Etnppl Ethanolamine-phosphate phospho-lyase in Rattus norvegicus

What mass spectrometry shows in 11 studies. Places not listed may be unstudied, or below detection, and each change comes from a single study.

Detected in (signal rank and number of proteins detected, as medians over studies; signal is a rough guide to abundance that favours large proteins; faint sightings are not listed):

liver  no. 1700 of 3700 (7 studies, 930 to 3900)
kidney  no. 2400 of 6500 (2 studies)
kidney tubules  no. 3500 of 5900 (1 study)

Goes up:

heart tissue of adult male Lewis rats | 25 Gy irradiation vs non-irradiated control, 3 days after | 1.3× (n=3)

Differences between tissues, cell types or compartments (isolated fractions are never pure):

Rattus norvegicus | testis vs kidney | quantified only in kidney (n=4)